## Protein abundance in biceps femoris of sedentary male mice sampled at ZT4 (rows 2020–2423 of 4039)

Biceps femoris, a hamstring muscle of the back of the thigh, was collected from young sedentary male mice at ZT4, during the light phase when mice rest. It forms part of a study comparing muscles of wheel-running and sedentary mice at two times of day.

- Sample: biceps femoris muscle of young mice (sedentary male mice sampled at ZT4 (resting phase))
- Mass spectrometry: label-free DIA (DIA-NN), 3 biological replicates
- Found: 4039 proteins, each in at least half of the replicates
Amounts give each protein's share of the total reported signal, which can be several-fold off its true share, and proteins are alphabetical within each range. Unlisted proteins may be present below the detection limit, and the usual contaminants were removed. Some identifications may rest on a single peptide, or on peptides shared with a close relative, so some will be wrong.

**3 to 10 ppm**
Abcb1a; Abcb7; Abcd3; Abhd14b; Ablim1; Acaa1a; Acaca; Acat2; Actl6a; Actr10; Adprhl1; Adprs; Afg1l; Afm; Akt2; Aldh5a1.
Alg3; Ap2s1; Ap3b1; Apex1; Aqp1; Arfgap2; Arl1; Arpc5; Asah1; Asb2; Ate1; Atg3; Atl3; Atp6v1d; Atp6v1e1; Bckdk.
Bnip1; C2cd2; C4b; C7; C8g; Cacng1; Camk1; Carhsp1; Carm1; Cav3; Ccdc47; Ccdc51; Ccdc91; Cd151; Cd34; Cd38.
Cd44; Cdc34; CEFIP; Chmp1a; Chp1; Chpt1; Ciapin1; Cisd3; Ckap5; Clcn1; Clec3b; Clic5; Clint1; Clpp; Clpx; Clta.
Cmc1; Cmpk2; Cnp; Cnpy3; Cpb2; Cpped1; Cradd; Csde1; Csnk2b; Ctsa; Cul4a; Cyfip1; Cyth1; Cyth2; Dad1; Dazap1.
Dcaf7; Dcaf8; Dctn3; Ddx42; Dennd4c; Deptor; Dgat1; Dhrs1; Dhx15; Dip2c; Dmac1; Dnaja1; Dnajb2; Dnajc5; Dnpep; Dpp9.
Drg1; Dusp28; Dync1i2; Dync1li2; Dynll1; Echdc1; Eea1; Efl1; Eftud2; Eif2b2; Eif2b3; Eif2b5; Elac2; Emc6; Emc7; Emd.
Epdr1; Epm2aip1; Eps15l1; Epx; Erap1; Ergic1; Exoc1; F13b; Fabp5; Fam114a2; Fam136a; Fem1aa; Filip1; Fkbp4; Fkbp5; Fkbp8.
Flad1; Flot2; Fndc1; Fubp1; G3bp2; Gaa; Gabarapl2; Gatc; Gfer; Gimap4; Glrx2; Gmps; Gnb1; Gng5; Gpam; Gsk3a.
Gstt1; H1-1; H2-D1; H2bc7/H2bc9/H2bc4/…; Hacd3; Hccs; Hcfc1; Hdhd5; Hectd1; Hk1; Hmgb2; Hmgn5; Homez; Hspa12a; Htra2; Hypk.
Igbp1; Iscu; Isg15; Itga6; Itih1; Kbtbd13; Kcmf1; Kcna7; Kif1c; Klc2; Kyat3; Lactb; Lamp1; Lamp2; Lamtor5; Lims1.
Lin7c; Lmo7; Lnpk; Lpin1; Lpp; Lsm4; Luc7l2; Macf1; Maoa; Mapkapk3; Mapkapk5; Marchf5; Mars2; Matr3; Mettl26; Mfn2.
Mgl2; Mia2; Micu1; Mlycd; Mmab; Mocs2; Mpp1; Mrpl15; Mrpl17; Mrpl21; Mrpl53; Mrps11; Mrps2; Mrps22; Mrps26; Mrps28.
Msrb2; Mthfd2l; Mup7; Mycbp; Mylk4; Naa10; Naa15; Naalad2; Nadk2; Nalcn; Ndrg1; Ndufaf3; Ndufaf6; Neu2; Nfu1; Ngly1.
Nherf2; Nmnat3; Nono; Nop56; Npc2; Nudt13; Nudt18; Nudt7; Nudt9; Nxn; Odr4; Or6c68; Osbpl9; Ostc; Ostf1; Otud4.
Otud6b; Oxnad1; Pacsin2; Pak2; Parp1; Pcp4l1; Pdcd10; Pdcl3; Pdk1; Pds5b; Pdxk; Pelo; Perm1; Pfdn1; Pfkl; Pggt1b.
Pgm2l1; Phykpl; Pigt; Pitpnb; Plin3; Plxdc2; Pmpcb; Poglut1; Popdc2; Por; Ppil1; Ppox; Ppp1r12c; Ppp2r5c; Ppp2r5e; Ppp6r3.
Prkcsh; Prnp; Prob1; Prpf8; Prps1l1; Psme4; Psph; Ptbp1; Pter; Pycr2; Glutathione synthetase (Q8R436); UPF0598 protein C8orf82 homolog (Q8VE95); Rab12; Rab3a; Rbbp7; Rbm3.
Rbmx; Rbx1; Rdh14; Retreg1; Rhoc; Rock2; Romo1; Rpe; Rpl13a; Rpl32; Rpl36; Rpl37; Rpl9; Rps24; Rptor; Rragd.
Rrm1; Rtn3; Rufy1; Rwdd1; Saraf; Scamp2; Scn1b; Scyl2; Sdf2; Sdhd; Sec11a; Sec24a; Sephs1; Sephs2; Serpina6; Serpinb9b.
Serpind1; Set; Sf3b2; Shmt1; Skic8; Slc16a1; Slc1a5; Slc25a42; Slc9a6; Smc3; Smpd2; Smpdl3a; Smtnl1; Smyd5; Snap23; Snrpd1.
Sntb1; Snx12; Snx6; Sod3; Spg7; Sra1; Srp68; Srsf3; Stambp; Stk24; Stoml2; Sts; Stub1; Stx12; Stx4; Sult1a1.
Supt5h; Supv3l1; Sync; Synj2bp; Tapt1; Tbc1d10b; Tbc1d17; Tbce; Tex264; Thbs4; Them6; Thrsp; Thy1; Tmed5; Tmem167a; Tmem33.
Tmem65; Tmlhe; Tmx1; Tmx3; Tomm34; Tomm5; Tomm70; Tppp; Trim16; Trmt112; Ttr; Txnip; Txnrd2; Uaca; Uap1l1; Ube2d1.
Ube2f; Ube2g1; Ube2i; Ube2v1; Ubfd1; Uchl1; Ufsp2; Upf1; Use1; Vac14; Vamp8; Vcan; Vps26a; Wdr26; Wdr77; Wwp1.
Xpo7; Zbtb8os; Zc3h15; Zfp248.